STRIP2 (striatin interacting protein 2), Sus scrofa [ENSSSCP00000017551]

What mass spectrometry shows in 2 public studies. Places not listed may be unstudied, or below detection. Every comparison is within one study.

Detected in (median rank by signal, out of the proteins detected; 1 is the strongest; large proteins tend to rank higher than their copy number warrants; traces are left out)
* left ventricle	rank 1800 of 5000 (1 study)
* right ventricle	rank 1800 of 5000 (1 study)
* left atrium	rank 2000 of 5200 (1 study)
* right atrium	rank 2000 of 5200 (1 study)
* longissimus dorsi muscle	rank 2900 of 5100 (1 study)